**Pseudomonas putida N-methylproline demethylase, putative (PP_4753)**

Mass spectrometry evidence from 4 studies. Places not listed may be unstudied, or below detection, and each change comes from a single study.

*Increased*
- gacA deletion vs parent strain — engineered Pseudomonas putida KT2440 strain 2162 cells — 7.2x (n=4)
- acetate vs glucose as carbon source — Pseudomonas putida KT2440 wild-type strain cultures — 4.2x (n=3)

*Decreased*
- high sugar mixture vs glucose minimal medium, evolved strain LSM1 — cells of engineered Pseudomonas putida KT2440 strains — 4.5x (n=4)
- 48 h vs 8 h in tubes — Pseudomonas putida KT2440 engineered strain 2595 — 2.6x (n=3)